== Left ventricle proteome of old female control C57BL/6JArc mice (rows 1–294 of 5597) ==

Aged female C57BL/6JArc mice, 23 months old when a ten-week study began, received no drugs and served as controls for a polypharmacy regimen. Their left ventricles were perfused, frozen and ground, and the proteins were digested and profiled by label-free DIA mass spectrometry.

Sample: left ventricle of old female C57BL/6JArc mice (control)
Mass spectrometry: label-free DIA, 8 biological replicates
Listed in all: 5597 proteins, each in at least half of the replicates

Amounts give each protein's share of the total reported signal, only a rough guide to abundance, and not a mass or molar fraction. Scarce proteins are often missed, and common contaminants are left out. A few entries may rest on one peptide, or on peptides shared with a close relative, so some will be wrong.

Rank	Symbol	Protein id	Description	Share (%)	Seen in
1	Myh6	Q02566	Myosin-6	2.8	8/8
2	Atp5f1b	P56480	ATP synthase F(1) complex catalytic subunit beta, mitochondrial	1.7	8/8
3	Myl3	P09542	Myosin light chain 3	1.5	8/8
4	Mdh2	P08249	Malate dehydrogenase, mitochondrial	1.2	8/8
5	Aco2	Q99KI0	Aconitate hydratase, mitochondrial	1.1	8/8
6	Mdh1	P14152	Malate dehydrogenase, cytoplasmic	1.1	8/8
7	Atp5f1a	Q03265	ATP synthase F(1) complex subunit alpha, mitochondrial	1.1	8/8
8	Myl2	P51667	Myosin regulatory light chain 2, ventricular/cardiac muscle isoform	1.1	8/8
9	Slc25a4	P48962	ADP/ATP translocase 1	1.1	8/8
10	Acta1	P68134	Actin, alpha skeletal muscle	1.1	8/8
11	Cox4i1	P19783	Cytochrome c oxidase subunit 4 isoform 1, mitochondrial	1	8/8
12	Hadhb	Q99JY0	Trifunctional enzyme subunit beta, mitochondrial	0.98	8/8
13	Acaa2	Q8BWT1	3-ketoacyl-CoA thiolase, mitochondrial	0.96	8/8
14	Ckmt2	Q6P8J7	Creatine kinase S-type, mitochondrial	0.95	8/8
15	Cs	Q9CZU6	Citrate synthase, mitochondrial	0.94	8/8
16	Mybpc3	O70468	Myosin-binding protein C, cardiac-type	0.86	8/8
17	Acadm	P45952	Medium-chain specific acyl-CoA dehydrogenase, mitochondrial	0.81	8/8
18	Atp2a2	O55143	Sarcoplasmic/endoplasmic reticulum calcium ATPase 2	0.78	8/8
19	Ndufa4	Q62425	Cytochrome c oxidase subunit NDUFA4	0.7	8/8
20	Tnnt2	P50752	Troponin T, cardiac muscle	0.7	8/8
21	Acadl	P51174	Long-chain specific acyl-CoA dehydrogenase, mitochondrial	0.67	8/8
22	Tpm1	P58771	Tropomyosin alpha-1 chain	0.63	8/8
23	Got2	P05202	Aspartate aminotransferase, mitochondrial	0.62	8/8
24	Cox5b	P19536	Cytochrome c oxidase subunit 5B, mitochondrial	0.6	8/8
25	Uqcrfs1	Q9CR68	Cytochrome b-c1 complex subunit Rieske, mitochondrial	0.6	8/8
26	Hbb-b1	P02088	Hemoglobin subunit beta-1	0.58	8/8
27	Mtco2	P00405	Cytochrome c oxidase subunit 2	0.58	8/8
28	Etfb	Q9DCW4	Electron transfer flavoprotein subunit beta	0.54	8/8
29	Ldhb	P16125	L-lactate dehydrogenase B chain	0.53	8/8
30	Hba	P01942	Hemoglobin subunit alpha	0.52	8/8
31	Atp5po	Q9DB20	ATP synthase peripheral stalk subunit OSCP, mitochondrial	0.51	8/8
32	Cryab	P23927	Alpha-crystallin B chain	0.51	8/8
33	Actn2	Q9JI91	Alpha-actinin-2	0.51	8/8
34	Idh2	P54071	Isocitrate dehydrogenase [NADP], mitochondrial	0.51	8/8
35	Uqcrc2	Q9DB77	Cytochrome b-c1 complex subunit 2, mitochondrial	0.5	8/8
36	Vdac1	Q60932	Non-selective voltage-gated ion channel VDAC1	0.5	8/8
37	Eef1a2	P62631	Elongation factor 1-alpha 2	0.49	8/8
38	Slc25a3	Q8VEM8	Solute carrier family 25 member 3	0.48	8/8
39	Pdhb	Q9D051	Pyruvate dehydrogenase E1 component subunit beta, mitochondrial	0.48	8/8
40	Hadh	Q61425	Hydroxyacyl-coenzyme A dehydrogenase, mitochondrial	0.47	8/8
41	Ndufs1	Q91VD9	NADH-ubiquinone oxidoreductase 75 kDa subunit, mitochondrial	0.47	8/8
42	Des	P31001	Desmin	0.46	8/8
43	Aldoa	P05064	Fructose-bisphosphate aldolase A	0.46	8/8
44	Gapdh	P16858	Glyceraldehyde-3-phosphate dehydrogenase	0.46	8/8
45	Sdha	Q8K2B3	Succinate dehydrogenase [ubiquinone] flavoprotein subunit, mitochondrial	0.46	8/8
46	Hadha	Q8BMS1	Trifunctional enzyme subunit alpha, mitochondrial	0.44	8/8
47	Atp5pb	Q9CQQ7	ATP synthase peripheral stalk subunit b, mitochondrial	0.44	8/8
48	Etfa	Q99LC5	Electron transfer flavoprotein subunit alpha, mitochondrial	0.44	8/8
49	Atp5mg	Q9CPQ8	ATP synthase F(0) complex subunit g, mitochondrial	0.43	8/8
50	Mb	P04247	Myoglobin	0.43	8/8
51	Atp5pd	Q9DCX2	ATP synthase peripheral stalk subunit d, mitochondrial	0.42	8/8
52	Fabp4	P04117	Fatty acid-binding protein, adipocyte	0.42	8/8
53	Ogdh	Q60597	2-oxoglutarate dehydrogenase complex component E1	0.41	8/8
54	Srl	Q7TQ48	Sarcalumenin	0.4	8/8
55	Got1	P05201	Aspartate aminotransferase, cytoplasmic	0.4	8/8
56	Atp5f1c	Q91VR2	ATP synthase F(1) complex subunit gamma, mitochondrial	0.39	8/8
57	Fabp3	P11404	Fatty acid-binding protein, heart	0.39	8/8
58	Pgam2	O70250	Phosphoglycerate mutase 2	0.38	8/8
59	Ldb3	Q9JKS4	LIM domain-binding protein 3	0.38	8/8
60	Eno3	P21550	Beta-enolase	0.38	8/8
61	Ckm	P07310	Creatine kinase M-type	0.37	8/8
62	Pdha1	P35486	Pyruvate dehydrogenase E1 component subunit alpha, somatic form, mitochondrial	0.37	8/8
63	Uqcrc1	Q9CZ13	Cytochrome b-c1 complex subunit 1, mitochondrial	0.37	8/8
64	Cox6b1	P56391	Cytochrome c oxidase subunit 6B1	0.35	8/8
65	Sod2	P09671	Superoxide dismutase [Mn], mitochondrial	0.35	8/8
66	Cox6c	Q9CPQ1	Cytochrome c oxidase subunit 6C	0.35	8/8
67	Pkm	P52480	Pyruvate kinase PKM	0.34	8/8
68	Myh4	Q5SX39	Myosin-4	0.33	8/8
69	Ndufs2	Q91WD5	NADH dehydrogenase [ubiquinone] iron-sulfur protein 2, mitochondrial	0.33	8/8
70	Idh3a	Q9D6R2	Isocitrate dehydrogenase [NAD] subunit alpha, mitochondrial	0.32	8/8
71	H2bc9/H2bc4	Q64478	Histone H2B type 1-H	0.32	8/8
72	Vdac2	Q60930	Non-selective voltage-gated ion channel VDAC2	0.32	8/8
73	Slc25a11	Q9CR62	Mitochondrial 2-oxoglutarate/malate carrier protein	0.32	8/8
74	Uqcrq	Q9CQ69	Cytochrome b-c1 complex subunit 8	0.31	8/8
75	Acat1	Q8QZT1	Acetyl-CoA acetyltransferase, mitochondrial	0.31	8/8
76	Dlat	Q8BMF4	Dihydrolipoyllysine-residue acetyltransferase component of pyruvate dehydrogenase complex, mitochondrial	0.31	8/8
77	Suclg1	Q9WUM5	Succinate--CoA ligase [ADP/GDP-forming] subunit alpha, mitochondrial	0.31	8/8
78	Decr1	Q9CQ62	2,4-dienoyl-CoA reductase [(3E)-enoyl-CoA-producing], mitochondrial	0.3	8/8
79	Atp1b1	P14094	Sodium/potassium-transporting ATPase subunit beta-1	0.3	8/8
80	Etfdh	Q921G7	Electron transfer flavoprotein-ubiquinone oxidoreductase, mitochondrial	0.3	8/8
81	Nipsnap2	O55126	Protein NipSnap homolog 2	0.29	8/8
82	H4c1	P62806	Histone H4	0.29	8/8
83	Dld	O08749	Dihydrolipoyl dehydrogenase, mitochondrial	0.29	8/8
84	Atp5me	Q06185	ATP synthase F(0) complex subunit e, mitochondrial	0.29	8/8
85	Prdx5	P99029	Peroxiredoxin-5, mitochondrial	0.29	8/8
86	Ldha	P06151	L-lactate dehydrogenase A chain	0.29	8/8
87	Dlst	Q9D2G2	Dihydrolipoyllysine-residue succinyltransferase component of 2-oxoglutarate dehydrogenase complex, mitochondrial	0.29	8/8
88	Fh	P97807	Fumarate hydratase, mitochondrial	0.28	8/8
89	H2ax	P27661	Histone H2AX	0.28	8/8
90	Sucla2	Q9Z2I9	Succinate--CoA ligase [ADP-forming] subunit beta, mitochondrial	0.28	8/8
91	Ndufa2	Q9CQ75	NADH dehydrogenase [ubiquinone] 1 alpha subcomplex subunit 2	0.27	8/8
92	Acadvl	P50544	Very long-chain specific acyl-CoA dehydrogenase, mitochondrial	0.27	8/8
93	H1-2	P15864	Histone H1.2	0.27	8/8
94	Cyc1	Q9D0M3	Cytochrome c1, heme protein, mitochondrial	0.26	8/8
95	Uqcrb	Q9D855	Cytochrome b-c1 complex subunit 7	0.26	8/8
96	Pygm	Q9WUB3	Glycogen phosphorylase, muscle form	0.26	8/8
97	Cox7a1	P56392	Cytochrome c oxidase subunit 7A1, mitochondrial	0.26	8/8
98	Ndufs8	Q8K3J1	NADH dehydrogenase [ubiquinone] iron-sulfur protein 8, mitochondrial	0.26	8/8
99	Tuba4a	P68368	Tubulin alpha-4A chain	0.26	8/8
100	Tnni3	P48787	Troponin I, cardiac muscle	0.26	8/8
101	Sdhb	Q9CQA3	Succinate dehydrogenase [ubiquinone] iron-sulfur subunit, mitochondrial	0.26	8/8
102	Ttn	A2ASS6	Titin	0.25	8/8
103	Hspa8	P63017	Heat shock cognate 71 kDa protein	0.25	8/8
104	Ndufb10	Q9DCS9	NADH dehydrogenase [ubiquinone] 1 beta subcomplex subunit 10	0.25	8/8
105	Acot13	Q9CQR4	Acyl-coenzyme A thioesterase 13	0.25	8/8
106	Ndufv1	Q91YT0	NADH dehydrogenase [ubiquinone] flavoprotein 1, mitochondrial	0.24	8/8
107	Oxct1	Q9D0K2	Succinyl-CoA:3-ketoacid coenzyme A transferase 1, mitochondrial	0.24	8/8
108	Tubb4b	P68372	Tubulin beta-4B chain	0.24	8/8
109	Acads	Q07417	Short-chain specific acyl-CoA dehydrogenase, mitochondrial	0.23	8/8
110	Hspd1	P63038	60 kDa heat shock protein, mitochondrial	0.23	8/8
111	H3-5/H3-3a	P02301	Histone H3.3C	0.23	8/8
112	Csrp3	P50462	Cysteine and glycine-rich protein 3	0.22	8/8
113	Ndufb8	Q9D6J5	NADH dehydrogenase [ubiquinone] 1 beta subcomplex subunit 8, mitochondrial	0.22	8/8
114	Pln	P61014	Phospholamban	0.22	8/8
115	Hspa9	P38647	Stress-70 protein, mitochondrial	0.22	8/8
116	Ndufa7	Q9Z1P6	NADH dehydrogenase [ubiquinone] 1 alpha subcomplex subunit 7	0.22	8/8
117	Ndufv2	Q9D6J6	NADH dehydrogenase [ubiquinone] flavoprotein 2, mitochondrial	0.21	8/8
118	Rps27a	P62983	Ubiquitin-ribosomal protein eS31 fusion protein	0.21	8/8
119	Tnnc1	P19123	Troponin C, slow skeletal and cardiac muscles	0.21	8/8
120	Nme2	Q01768	Nucleoside diphosphate kinase B	0.21	8/8
121	Tpi1	P17751	Triosephosphate isomerase	0.21	8/8
122	H1-4	P43274	Histone H1.4	0.21	8/8
123	Atp5f1e	P56382	ATP synthase F(1) complex subunit epsilon, mitochondrial	0.21	8/8
124	Eci1	P42125	Enoyl-CoA delta isomerase 1, mitochondrial	0.21	8/8
125	Ivd	Q9JHI5	Isovaleryl-CoA dehydrogenase, mitochondrial	0.2	8/8
126	Uqcr10	Q8R1I1	Cytochrome b-c1 complex subunit 9	0.2	8/8
127	Echs1	Q8BH95	Enoyl-CoA hydratase, mitochondrial	0.19	8/8
128	Slc25a5	P51881	ADP/ATP translocase 2	0.19	8/8
129	Ndufs4	Q9CXZ1	NADH dehydrogenase [ubiquinone] iron-sulfur protein 4, mitochondrial	0.18	8/8
130	Ech1	O35459	Delta(3,5)-Delta(2,4)-dienoyl-CoA isomerase, mitochondrial	0.18	8/8
131	Hspe1	Q64433	10 kDa heat shock protein, mitochondrial	0.18	8/8
132	Sepsecs	Q6P6M7	O-phosphoseryl-tRNA(Sec) selenium transferase	0.17	8/8
133	Myom1	Q62234	Myomesin-1	0.17	8/8
134	Tf	Q921I1	Serotransferrin	0.17	8/8
135	Sod1	P08228	Superoxide dismutase [Cu-Zn]	0.17	8/8
136	Immt	Q8CAQ8	MICOS complex subunit Mic60	0.17	8/8
137	Pdlim5	Q8CI51	PDZ and LIM domain protein 5	0.17	8/8
138	Ndufa10	Q99LC3	NADH dehydrogenase [ubiquinone] 1 alpha subcomplex subunit 10, mitochondrial	0.17	8/8
139	Acsl1	P41216	Long-chain-fatty-acid--CoA ligase 1	0.17	8/8
140	Gatd3	Q9D172	Glutamine amidotransferase-like class 1 domain-containing protein 3, mitochondrial	0.16	8/8
141	Cpt1b	Q924X2	Carnitine O-palmitoyltransferase 1, muscle isoform	0.16	8/8
142	Ndufa3	Q9CQ91	NADH dehydrogenase [ubiquinone] 1 alpha subcomplex subunit 3	0.16	8/8
143	Ndufa9	Q9DC69	NADH dehydrogenase [ubiquinone] 1 alpha subcomplex subunit 9, mitochondrial	0.16	8/8
144	Tufm	Q8BFR5	Elongation factor Tu, mitochondrial	0.16	8/8
145	Hsp90ab1	P11499	Heat shock protein HSP 90-beta	0.16	8/8
146	Myl6	Q60605	Myosin light polypeptide 6	0.16	8/8
147	Prdx1	P35700	Peroxiredoxin-1	0.16	8/8
148	Ndufb5	Q9CQH3	NADH dehydrogenase [ubiquinone] 1 beta subcomplex subunit 5, mitochondrial	0.16	8/8
149	Ndufa12	Q7TMF3	NADH dehydrogenase [ubiquinone] 1 alpha subcomplex subunit 12	0.16	8/8
150	Ndufb3	Q9CQZ6	NADH dehydrogenase [ubiquinone] 1 beta subcomplex subunit 3	0.16	8/8
151	Myh7	Q91Z83	Myosin-7	0.16	8/8
152	Serpina1d	Q00897	Alpha-1-antitrypsin 1-4	0.16	8/8
153	Gpi	P06745	Glucose-6-phosphate isomerase	0.15	8/8
154	Mif	P34884	Macrophage migration inhibitory factor	0.15	8/8
155	Hspb6	Q5EBG6	Heat shock protein beta-6	0.15	8/8
156	Mtatp8	P03930	ATP synthase F(0) complex subunit 8	0.15	8/8
157	Ndufb11	O09111	NADH dehydrogenase [ubiquinone] 1 beta subcomplex subunit 11, mitochondrial	0.15	8/8
158	Pgk1	P09411	Phosphoglycerate kinase 1	0.15	8/8
159	Acot2	Q9QYR9	Acyl-coenzyme A thioesterase 2, mitochondrial	0.15	8/8
160	Myoz2	Q9JJW5	Myozenin-2	0.15	8/8
161	Cycs	P62897	Cytochrome c, somatic	0.14	8/8
162	Ak1	Q9R0Y5	Adenylate kinase isoenzyme 1	0.14	8/8
163	Apoa1	Q00623	Apolipoprotein A-I	0.14	8/8
164	Pebp1	P70296	Phosphatidylethanolamine-binding protein 1	0.14	8/8
165	Crip2	Q9DCT8	Cysteine-rich protein 2	0.14	8/8
166	Idh3g	P70404	Isocitrate dehydrogenase [NAD] subunit gamma 1, mitochondrial	0.14	8/8
167	Ndufs3	Q9DCT2	NADH dehydrogenase [ubiquinone] iron-sulfur protein 3, mitochondrial	0.14	8/8
168	Cox5a	P12787	Cytochrome c oxidase subunit 5A, mitochondrial	0.14	8/8
169	Gstm1	P10649	Glutathione S-transferase Mu 1	0.14	8/8
170	Vdac3	Q60931	Non-selective voltage-gated ion channel VDAC3	0.14	8/8
171	Slc25a12	Q8BH59	Electrogenic aspartate/glutamate antiporter SLC25A12, mitochondrial	0.13	8/8
172	Ndufb2	Q9CPU2	NADH dehydrogenase [ubiquinone] 1 beta subcomplex subunit 2, mitochondrial	0.13	8/8
173	Ppia	P17742	Peptidyl-prolyl cis-trans isomerase A	0.13	8/8
174	Akr1b1	P45376	Aldo-keto reductase family 1 member B1	0.13	8/8
175	Prdx3	P20108	Thioredoxin-dependent peroxide reductase, mitochondrial	0.13	8/8
176	Ndufc2	Q9CQ54	NADH dehydrogenase [ubiquinone] 1 subunit C2	0.13	8/8
177	Atp1a1	Q8VDN2	Sodium/potassium-transporting ATPase subunit alpha-1	0.13	8/8
178	Cox7b	P56393	Cytochrome c oxidase subunit 7B, mitochondrial	0.13	8/8
179	Aldh6a1	Q9EQ20	Methylmalonate-semialdehyde/malonate-semialdehyde dehydrogenase [acylating], mitochondrial	0.13	8/8
180	Mpc2	Q9D023	Mitochondrial pyruvate carrier 2	0.13	8/8
181	Trap1	Q9CQN1	Heat shock protein 75 kDa, mitochondrial	0.12	8/8
182	Ndufb4	Q9CQC7	NADH dehydrogenase [ubiquinone] 1 beta subcomplex subunit 4	0.12	8/8
183	Atp5mc1	Q9CR84	ATP synthase F(0) complex subunit C1, mitochondrial	0.12	8/8
184	Actb/Actg1	P60710	Actin, cytoplasmic 1	0.12	8/8
185	Bdh1	Q80XN0	D-beta-hydroxybutyrate dehydrogenase, mitochondrial	0.12	8/8
186	Cd36	Q08857	Platelet glycoprotein 4	0.12	8/8
187	Gatad1	Q920S3	GATA zinc finger domain-containing protein 1	0.12	8/8
188	Cpt2	P52825	Carnitine O-palmitoyltransferase 2, mitochondrial	0.12	8/8
189	Ndrg2	Q9QYG0	Protein NDRG2	0.11	8/8
190	Auh	Q9JLZ3	Methylglutaconyl-CoA hydratase, mitochondrial	0.11	8/8
191	Ndufa13	Q9ERS2	NADH dehydrogenase [ubiquinone] 1 alpha subcomplex subunit 13	0.11	8/8
192	Hsd17b10	O08756	3-hydroxyacyl-CoA dehydrogenase type-2	0.11	8/8
193	Ndufb6	Q3UIU2	NADH dehydrogenase [ubiquinone] 1 beta subcomplex subunit 6	0.11	8/8
194	Vim	P20152	Vimentin	0.11	8/8
195	Apoo	Q9DCZ4	MICOS complex subunit Mic26	0.11	8/8
196	Slc25a20	Q9Z2Z6	Mitochondrial carnitine/acylcarnitine carrier protein	0.1	8/8
197	Hspb1	P14602	Heat shock protein beta-1	0.1	8/8
198	Park7	Q99LX0	Parkinson disease protein 7 homolog	0.1	8/8
199	Ndufs7	Q9DC70	NADH dehydrogenase [ubiquinone] iron-sulfur protein 7, mitochondrial	0.1	8/8
200	Eno1	P17182	Alpha-enolase	0.1	8/8
201	Ndufb7	Q9CR61	NADH dehydrogenase [ubiquinone] 1 beta subcomplex subunit 7	0.1	8/8
202	Prdx2	Q61171	Peroxiredoxin-2	0.1	8/8
203	Ndufa8	Q9DCJ5	NADH dehydrogenase [ubiquinone] 1 alpha subcomplex subunit 8	0.097	8/8
204	Chchd3	Q9CRB9	MICOS complex subunit Mic19	0.097	8/8
205	Eef2	P58252	Elongation factor 2	0.094	8/8
206	Bcat2	O35855	Branched-chain-amino-acid aminotransferase, mitochondrial	0.094	8/8
207	Coq9	Q8K1Z0	Ubiquinone biosynthesis protein COQ9, mitochondrial	0.094	8/8
208	Adprhl1	Q8BGK2	Inactive ADP-ribosyltransferase ARH2	0.094	8/8
209	Casq2	O09161	Calsequestrin-2	0.092	8/8
210	Pfkm	P47857	ATP-dependent 6-phosphofructokinase, muscle type	0.091	8/8
211	Hint1	P70349	Adenosine 5'-monophosphoramidase HINT1	0.091	8/8
212	Acad10	Q8K370	Acyl-CoA dehydrogenase family member 10	0.09	8/8
213	Pygb	Q8CI94	Glycogen phosphorylase, brain form	0.09	8/8
214	Gstk1	Q9DCM2	Glutathione S-transferase kappa 1	0.088	8/8
215	Cisd1	Q91WS0	CDGSH iron-sulfur domain-containing protein 1	0.088	8/8
216	Phb1	P67778	Prohibitin 1	0.088	8/8
217	Mpc1	P63030	Mitochondrial pyruvate carrier 1	0.087	8/8
218	Ces1d	Q8VCT4	Carboxylesterase 1D	0.086	8/8
219	Prdx4	O08807	Peroxiredoxin-4	0.086	8/8
220	Ppif	Q99KR7	Peptidyl-prolyl cis-trans isomerase F, mitochondrial	0.085	8/8
221	Ndufb9	Q9CQJ8	NADH dehydrogenase [ubiquinone] 1 beta subcomplex subunit 9	0.082	8/8
222	Ndufs6	P52503	NADH dehydrogenase [ubiquinone] iron-sulfur protein 6, mitochondrial	0.082	8/8
223	Tgm2	P21981	Protein-glutamine gamma-glutamyltransferase 2	0.081	8/8
224	Txn	P10639	Thioredoxin	0.081	8/8
225	Aldh2	P47738	Aldehyde dehydrogenase, mitochondrial	0.081	8/8
226	Acss1	Q99NB1	Acetyl-coenzyme A synthetase 2-like, mitochondrial	0.08	8/8
227	Samm50	Q8BGH2	Sorting and assembly machinery component 50 homolog	0.079	8/8
228	Ctsd	P18242	Cathepsin D	0.079	8/8
229	Cfl2	P45591	Cofilin-2	0.079	8/8
230	Ndufa5	Q9CPP6	NADH dehydrogenase [ubiquinone] 1 alpha subcomplex subunit 5	0.078	8/8
231	Macrod1	Q922B1	ADP-ribose glycohydrolase MACROD1	0.078	8/8
232	Oat	P29758	Ornithine aminotransferase, mitochondrial	0.077	8/8
233	Mtfp1	Q9CRB8	Mitochondrial fission process protein 1	0.076	8/8
234	Cilk1	Q9JKV2	Serine/threonine-protein kinase ICK	0.075	8/8
235	Aifm1	Q9Z0X1	Apoptosis-inducing factor 1, mitochondrial	0.075	8/8
236	Crat	P47934	Carnitine O-acetyltransferase	0.073	8/8
237	Pgm1	Q9D0F9	Phosphoglucomutase-1	0.072	8/8
238	Ywhae	P62259	14-3-3 protein epsilon	0.072	8/8
239	Rab10	P61027	Ras-related protein Rab-10	0.072	8/8
240	Ndufb1	P0DN34	NADH dehydrogenase [ubiquinone] 1 beta subcomplex subunit 1	0.071	8/8
241	Phb2	O35129	Prohibitin-2	0.071	8/8
242	Atp5if1	O35143	ATPase inhibitor, mitochondrial	0.071	8/8
243	Ndufa6	Q9CQZ5	NADH dehydrogenase [ubiquinone] 1 alpha subcomplex subunit 6	0.071	8/8
244	Cox6a2	P43023	Cytochrome c oxidase subunit 6A2, mitochondrial	0.07	8/8
245	Ddt	O35215	D-dopachrome decarboxylase	0.069	8/8
246	Prdx6	O08709	Peroxiredoxin-6	0.069	8/8
247	Fxyd1	Q9Z239	Phospholemman	0.068	8/8
248	Hspa5	P20029	Endoplasmic reticulum chaperone BiP	0.067	8/8
249	Bsg	P18572	Basigin	0.067	8/8
250	Ndufv3	Q8BK30	NADH dehydrogenase [ubiquinone] flavoprotein 3, mitochondrial	0.067	8/8
251	Sdhc	Q9CZB0	Succinate dehydrogenase cytochrome b560 subunit, mitochondrial	0.065	8/8
252	Ephx2	P34914	Bifunctional epoxide hydrolase 2	0.065	8/8
253	Pcca	Q91ZA3	Propionyl-CoA carboxylase alpha chain, mitochondrial	0.064	8/8
254	Rab15	Q8K386	Ras-related protein Rab-15	0.063	8/8
255	Uqcrh	P99028	Cytochrome b-c1 complex subunit 6, mitochondrial	0.062	8/8
256	Smyd1	P97443	Histone-lysine N-methyltransferase Smyd1	0.061	8/8
257	Ywhag	P61982	14-3-3 protein gamma	0.061	8/8
258	P01864	P01864	Ig gamma-2A chain C region secreted form	0.06	8/8
259	Ndufs5	Q99LY9	NADH dehydrogenase [ubiquinone] iron-sulfur protein 5	0.06	8/8
260	Fhl2	O70433	Four and a half LIM domains protein 2	0.059	8/8
261	Coq8a	Q60936	Atypical kinase COQ8A, mitochondrial	0.059	8/8
262	Gsta4	P24472	Glutathione S-transferase A4	0.059	8/8
263	Hnrnpa2b1	O88569	Heterogeneous nuclear ribonucleoproteins A2/B1	0.059	8/8
264	Romo1	P60603	Reactive oxygen species modulator 1	0.059	8/8
265	H1-0	P10922	Histone H1.0	0.058	8/8
266	A1bg	Q19LI2	Alpha-1B-glycoprotein	0.058	8/8
267	Aldh4a1	Q8CHT0	Delta-1-pyrroline-5-carboxylate dehydrogenase, mitochondrial	0.058	8/8
268	Vcl	Q64727	Vinculin	0.057	8/8
269	Nebl	Q9DC07	LIM zinc-binding domain-containing Nebulette	0.057	8/8
270	Ighg2b	P01867	Immunoglobulin heavy constant gamma 2B	0.057	8/8
271	Ighm	P01872	Immunoglobulin heavy constant mu	0.057	8/8
272	Gstm2	P15626	Glutathione S-transferase Mu 2	0.056	8/8
273	Abcb6	Q9DC29	ATP-binding cassette sub-family B member 6	0.056	8/8
274	Flnc	Q8VHX6	Filamin-C	0.055	8/8
275	Fkbp1a	P26883	Peptidyl-prolyl cis-trans isomerase FKBP1A	0.055	8/8
276	Ywhaz	P63101	14-3-3 protein zeta/delta	0.055	7/8
277	Hsp90aa1	P07901	Heat shock protein HSP 90-alpha	0.055	8/8
278	Gstp1	P19157	Glutathione S-transferase P 1	0.054	8/8
279	Arhgdia	Q99PT1	Rho GDP-dissociation inhibitor 1	0.054	8/8
280	Obscn	A2AAJ9	Obscurin	0.054	8/8
281	Atp5mf	P56135	ATP synthase F(0) complex subunit f, mitochondrial	0.052	8/8
282	Igkc	P01837	Immunoglobulin kappa constant	0.052	8/8
283	Vwa8	Q8CC88	von Willebrand factor A domain-containing protein 8	0.052	8/8
284	Lonp1	Q8CGK3	Lon protease homolog, mitochondrial	0.052	8/8
285	Vcp	Q01853	Transitional endoplasmic reticulum ATPase	0.051	8/8
286	Cavin1	O54724	Caveolae-associated protein 1	0.05	8/8
287	Hibadh	Q99L13	3-hydroxyisobutyrate dehydrogenase, mitochondrial	0.05	8/8
288	Trim72	Q1XH17	Tripartite motif-containing protein 72	0.05	8/8
289	Acyp2	P56375	Acylphosphatase-2	0.05	8/8
290	Anxa6	P14824	Annexin A6	0.049	8/8
291	Atp5f1d	Q9D3D9	ATP synthase F(1) complex subunit delta, mitochondrial	0.049	8/8
292	Asb6	Q91ZU1	Ankyrin repeat and SOCS box protein 6	0.049	5/8
293	Bag3	Q9JLV1	BAG family molecular chaperone regulator 3	0.049	8/8
294	Pdhx	Q8BKZ9	Pyruvate dehydrogenase protein X component, mitochondrial	0.049	8/8

As expected for heart tissue, the top of the list is dominated by myofilament proteins and by mitochondrial respiration and fatty acid oxidation enzymes. Alpha-crystallin B (Cryab) and desmin are also prominent, consistent with their role in maintaining cardiomyocyte structure. Haemoglobin ranks high, indicating residual blood.